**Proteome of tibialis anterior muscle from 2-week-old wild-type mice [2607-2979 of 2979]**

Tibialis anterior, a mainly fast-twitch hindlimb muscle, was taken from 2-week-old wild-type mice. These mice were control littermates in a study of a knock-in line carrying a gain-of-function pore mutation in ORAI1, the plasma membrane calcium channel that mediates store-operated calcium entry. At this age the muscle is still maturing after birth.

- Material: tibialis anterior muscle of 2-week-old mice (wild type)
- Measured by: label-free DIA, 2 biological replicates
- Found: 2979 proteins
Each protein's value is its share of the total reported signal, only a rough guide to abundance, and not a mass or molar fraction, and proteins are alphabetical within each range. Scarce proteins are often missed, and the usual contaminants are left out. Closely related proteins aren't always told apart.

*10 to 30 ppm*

| Symbol | Accession |
| --- | --- |
| Abcb10 | Q9JI39 |
| Ankrd28 | Q505D1 |
| B2m | P01887 |
| Bckdk | O55028 |
| Bnip3 | O55003 |
| Brcc3 | P46737 |
| C2cd2 | E9Q3C1 |
| Cacybp | Q9CXW3 |
| Ciao1 | Q99KN2 |
| Clasp2 | Q8BRT1 |
| Cpeb4 | Q7TN98 |
| Dnaja1 | P63037 |
| Enpp3 | Q6DYE8 |
| Erc1 | Q99MI1 |
| FAM120A | Q6A0A9 |
| Fasn | P19096 |
| Fbxo6 | Q9QZN4 |
| Fto | Q8BGW1 |
| Gclm | O09172 |
| Gstm4 | Q8R5I6 |
| Hcfc1 | Q61191 |
| Hck | P08103 |
| Insr | P15208 |
| Itm2a | Q61500 |
| Lclat1 | Q3UN02 |
| Lgals9 | O08573 |
| Lmf1 | Q3U3R4 |
| Lmf2 | Q8C3X8 |
| Ltbp4 | Q8K4G1 |
| Mapre2 | Q8R001 |
| Mesd | Q9ERE7 |
| Micu1 | Q8VCX5 |
| Micu3 | Q9CTY5 |
| Mief2 | Q5NCS9 |
| Mrpl30 | Q9D7N6 |
| Nhlrc2 | Q8BZW8 |
| Nsun2 | Q1HFZ0 |
| Numa1 | E9Q7G0 |
| Nup205 | A0A0J9YUD5 |
| Odr4 | Q4PJX1 |
| Osgep | Q8BWU5 |
| Pdxk | Q8K183 |
| Plxdc2 | Q9DC11 |
| Ppm1g | Q61074 |
| Ppox | P51175 |
| Prpf6 | Q91YR7 |
| Pygl | Q9ET01 |
| Rhog | P84096 |
| Rsl1d1 | Q8BVY0 |
| Sorbs3 | Q9R1Z8 |
| Srrt | Q99MR6 |
| Stk26/Stk24/Stk25 | Q99JT2 |
| Tcp11l2 | Q8K1H7 |
| Tnpo3 | Q6P2B1 |
| Trim16 | Q99PP9 |
| Triobp | Q99KW3 |
| Ublcp1 | Q8BGR9 |

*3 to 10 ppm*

| Gene name | Accession |
| --- | --- |
| Abca9 | Q8K449 |
| Abcb1a | P21447 |
| Ablim1 | Q8K4G5 |
| Acin1 | Q9JIX8 |
| Acox3 | Q9EPL9 |
| Aebp1 | Q640N1 |
| Aifm2 | Q8BUE4 |
| Akap8 | Q9DBR0 |
| Aldh18a1 | Q9Z110 |
| Alg2 | Q9DBE8 |
| Amy2a5 | P00688 |
| Arfgap1 | Q9EPJ9 |
| Arhgap10 | Q6Y5D8 |
| Arhgef10l | A2AWP8 |
| Arhgef7 | Q9ES28 |
| Armc10 | Q9D0L7 |
| Armc6 | Q8BNU0 |
| Armc8 | Q9DBR3 |
| Arrb1 | Q8BWG8 |
| Aspscr1 | Q8VBT9 |
| Atg7 | Q9D906 |
| Atp2b4 | Q6Q477 |
| Atp6v0a1 | Q9Z1G4 |
| Atxn10 | P28658 |
| Babam2 | Q8K3W0 |
| Birc6 | O88738 |
| Bud31 | Q6PGH1 |
| Ca4 | Q64444 |
| Cad | B2RQC6 |
| Carns1 | Q6ZPS2 |
| Cars2 | Q8BYM8 |
| Ccar1 | Q8CH18 |
| Ccdc22 | Q9JIG7 |
| Ccdc91 | Q9D8L5 |
| Ccny | Q8BGU5 |
| Cd109 | Q8R422 |
| Cd163 | Q2VLH6 |
| Cdc123 | Q8CII2 |
| Cdc16 | Q8R349 |
| Cdk5rap3 | Q99LM2 |
| Chtop | Q9CY57 |
| Cnn2 | Q08093 |
| Cnot1 | Q6ZQ08 |
| Coasy | Q9DBL7 |
| Comtd1 | Q8BIG7 |
| Copz2 | Q9JHH9 |
| Coro1a | O89053 |
| Cpsf3 | Q9QXK7 |
| Creld1 | Q91XD7 |
| Crnkl1 | P63154 |
| Ctnnbl1 | Q9CWL8 |
| Ctsa | P16675 |
| Cyp2d22 | Q9JKY7 |
| Cyp4f39 | Q8BGU0 |
| Dcps | Q9DAR7 |
| Ddrgk1 | Q80WW9 |
| Ddx21 | Q9JIK5 |
| Dennd4c | A6H8H2 |
| Dffa | O54786 |
| Dglucy | Q8BH86 |
| Dhx29 | Q6PGC1 |
| Diaph1 | O08808 |
| Dis3 | Q9CSH3 |
| Dnaaf5 | B9EJR8 |
| Dnajc10 | Q9DC23 |
| Dnajc2 | P54103 |
| Dnajc28 | Q8VCE1 |
| Dnajc7 | Q9QYI3 |
| Dnajc8 | Q6NZB0 |
| Dnm1 | P39053 |
| Dym | Q8CHY3 |
| Dynlt3 | P56387 |
| Efemp1 | Q8BPB5 |
| Elmod2 | Q8BGF6 |
| Endod1 | Q8C522 |
| Enoph1 | Q8BGB7 |
| Ephb3 | P54754 |
| Epn2 | Q8CHU3 |
| Erbin | Q80TH2 |
| Esam | Q925F2 |
| Exoc4 | O35382 |
| Exoc8 | Q6PGF7 |
| Fbxo3 | Q9DC63 |
| Fdps | Q920E5 |
| Fhit | O89106 |
| Fkbp5 | Q64378 |
| Focad | A2AKG8 |
| Ftl1 | P29391 |
| Fyttd1 | Q91Z49 |
| Gda | Q9R111 |
| Gdpd1 | Q9CRY7 |
| Gfer | P56213 |
| Ggct | Q9D7X8 |
| Ggt5 | Q9Z2A9 |
| Glipr2 | Q9CYL5 |
| Glrx5 | Q80Y14 |
| Glyr1 | Q922P9 |
| Gnpnat1 | Q9JK38 |
| Golga4 | Q91VW5 |
| Golph3 | Q9CRA5 |
| Gosr2 | O35166 |
| Grb10 | Q60760 |
| Gstt1 | Q64471 |
| Gtpbp4 | Q99ME9 |
| Hexa | P29416 |
| Hexb | P20060 |
| Hip1 | Q8VD75 |
| Hmcn2 | A2AJ76 |
| Hnrnph3 | D3Z3N4 |
| Hspa13 | Q8BM72 |
| Icam2 | P35330 |
| Igfn1 | Q3KNY0 |
| Inpp1 | P49442 |
| Ipo13 | Q8K0C1 |
| Ipo9 | Q91YE6 |
| Isca1 | Q9D924 |
| Isg15 | Q64339 |
| Itgav | P43406 |
| Itgb4 | A2A863 |
| Itsn1 | Q9Z0R4 |
| Kank3 | Q9Z1P7 |
| Kif13a | Q9EQW7 |
| Kif2a | P28740 |
| Klc4 | Q9DBS5 |
| Ksr1 | Q61097 |
| Kti12 | Q9D1R2 |
| Lama5 | Q61001 |
| Las1l | A2BE28 |
| Lipe | P54310 |
| Lmod2 | Q3UHZ5 |
| Lypla2 | Q9WTL7 |
| M6pr | P24668 |
| Macf1 | Q9QXZ0 |
| Man2c1 | Q91W89 |
| Maob | Q8BW75 |
| Map1b | P14873 |
| Map1s | Q8C052 |
| Mbl2 | P41317 |
| Mcur1 | Q9CXD6 |
| Mef2c | Q8CFN5 |
| Mettl13 | Q91YR5 |
| Mia2 | Q91ZV0 |
| Mief1 | Q8BGV8 |
| Mlf2 | Q99KX1 |
| Mndal | D0QMC3 |
| Mrpl10 | Q3TBW2 |
| Mrpl27 | Q99N92 |
| Mrpl32 | Q9DCI9 |
| Mrpl35 | Q9CQL6 |
| Mrps26 | Q80ZS3 |
| Mthfd1l | Q3V3R1 |
| Mtif2 | Q91YJ5 |
| Mug1 | P28665 |
| Mul1 | Q8VCM5 |
| Myo1d | Q5SYD0 |
| Naa30 | Q8CES0 |
| Naga | Q9QWR8 |
| Nck2 | O55033 |
| Nckap1 | P28660 |
| Nde1/Ndel1 | Q9CZA6 |
| Nefh | P19246 |
| Nek9 | Q8K1R7 |
| Neurl2 | Q9D0S4 |
| Nfix | P70257 |
| Nol3 | Q9D1X0 |
| Nrp1 | P97333 |
| Nt5c1a | A3KFX0 |
| Nub1 | P54729 |
| Nudt14 | Q9D142 |
| Nup210 | Q9QY81 |
| Nup35 | Q8R4R6 |
| Ogdhl | E9Q7L0 |
| Oma1 | Q9D8H7 |
| Oxnad1 | Q8VE38 |
| P3h1 | Q3V1T4 |
| Pacs2 | Q3V3Q7 |
| Pald1 | P70261 |
| Pcdh1 | Q8CFX3 |
| Pcnt | P48725 |
| Pds5b | Q4VA53 |
| Pdxp | P60487 |
| Pex14 | Q9R0A0 |
| Pggt1b | Q8BUY9 |
| Pgm2l1 | Q8CAA7 |
| Pgm3 | Q9CYR6 |
| Phyh | O35386 |
| Pigt | Q8BXQ2 |
| Pkp1 | P97350 |
| Plin5 | Q8BVZ1 |
| Plpp7 | Q91WB2 |
| Plxna1 | P70206 |
| Polr2a | P08775 |
| Polr2b | Q8CFI7 |
| Ppie | Q9QZH3 |
| Ppp1r12a | Q9DBR7 |
| Ppp1r14c | Q8R4S0 |
| Ppp1r2 | Q9DCL8 |
| Prepl | Q8C167 |
| Prkaa1 | Q5EG47 |
| Prrc2c | Q3TLH4 |
| Psmg1 | Q9JK23 |
| Ptpn1 | P35821 |
| Qrsl1 | Q9CZN8 |
| Rab8b | P61028 |
| Rars2 | Q3U186 |
| Rbm25 | B2RY56 |
| Rdh13 | Q8CEE7 |
| Ric8a | Q3TIR3 |
| Rilpl1 | Q9JJC6 |
| Rnf114 | Q9ET26 |
| Rps6ka5 | Q8C050 |
| Rras2 | P62071 |
| Rufy1 | Q8BIJ7 |
| Sap18 | O55128 |
| Sart1 | Q9Z315 |
| Sco1 | Q5SUC9 |
| Scpep1 | Q920A5 |
| Sdf2 | Q9DCT5 |
| Sec63 | Q8VHE0 |
| Selenof | Q9ERR7 |
| Selenoo | Q9DBC0 |
| Selenow | P63300 |
| Septin10 | Q8C650 |
| Septin4 | P28661 |
| Serpinb9 | O08797 |
| Serpind1 | P49182 |
| Sgpl1 | Q8R0X7 |
| Sik3 | Q6P4S6 |
| Skt | A2AQ25 |
| Slc27a4 | Q91VE0 |
| Slc43a1 | Q8BSM7 |
| Slc44a1 | Q6X893 |
| Slc8a3 | S4R2P9 |
| Slk | O54988 |
| Smap | Q9R0P4 |
| Smc1a | Q9CU62 |
| Smim26 | Q3V460 |
| Snap23 | O09044 |
| Sod3 | O09164 |
| Son | Q9QX47 |
| Srgap1 | Q91Z69 |
| Srpk3 | Q9Z0G2 |
| Srrm1 | Q52KI8 |
| Stag2 | O35638 |
| Stat1 | P42225 |
| Stk11 | Q9WTK7 |
| Stx4 | P70452 |
| Stx8 | O88983 |
| Tars2 | Q3UQ84 |
| Tbca | P48428 |
| Tbcc | Q8VCN9 |
| Tbx15 | O70306 |
| TCAIM | Q66JZ4 |
| Tcea3 | P23881 |
| Tgfb1i1 | Q62219 |
| Thbs3 | Q05895 |
| Tm9sf3 | Q9ET30 |
| Tmem186 | Q9CR76 |
| Tmem201 | A2A8U2 |
| Tmem30a | Q8VEK0 |
| Tmem41b | Q8K1A5 |
| Tnpo2 | Q99LG2 |
| Tomm40l | Q9CZR3 |
| Tpbgl | Q8C013 |
| Tpmt | O55060 |
| Tppp | Q7TQD2 |
| Trabd | Q99JY4 |
| Trappc12 | Q8K2L8 |
| Trappc9 | Q3U0M1 |
| U2af1 | Q9D883 |
| U2surp | Q6NV83 |
| Uaca | Q8CGB3 |
| Uba5 | Q8VE47 |
| Ube2j1 | Q9JJZ4 |
| Ube3c | Q80U95 |
| Ubqln2 | Q9QZM0 |
| Uckl1 | Q91YL3 |
| Use1 | Q9CQ56 |
| Usp13 | Q5BKP2 |
| Usp25 | P57080 |
| Usp39 | Q3TIX9 |
| Usp7 | Q6A4J8 |
| Vldlr | P98156 |
| Vps26c | O35075 |
| Vps28 | Q9D1C8 |
| Vps45 | P97390 |
| Vwa1 | Q8R2Z5 |
| Wasf2 | Q8BH43 |
| Xpnpep3 | B7ZMP1 |
| Xpo5 | Q924C1 |
| Xrcc6 | P23475 |
| Ypel5 | P62700 |
| Zc3h15 | Q3TIV5 |
| Zer1 | Q80ZJ6 |
| Znf512 | Q69Z99 |
| Zyx | Q62523 |

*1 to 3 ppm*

| Symbol | Protein id |
| --- | --- |
| Alpk2 | Q91ZB0 |
| Atxn2l | Q7TQH0 |
| Ceacam1 | P31809 |
| Comp | Q9R0G6 |
| Dtd1 | Q9DD18 |
| Iah1 | Q9DB29 |
| Kcmf1 | Q80UY2 |
| Ldah | Q8BVA5 |
| Lrba | Q9ESE1 |
| Lrrc2 | Q8VDB8 |
| Mfge8 | P21956 |
| Pex5 | O09012 |
| Phyhd1 | Q9DB26 |
| Plcl2 | Q8K394 |
| Ppp1r11 | Q8K1L5 |
| Prkra | Q9WTX2 |
| Spart | Q8R1X6 |
| Sra1 | Q80VJ2 |
| Tbl1xr1/Tbl1x | Q8BHJ5 |
| Tpd52 | Q62393 |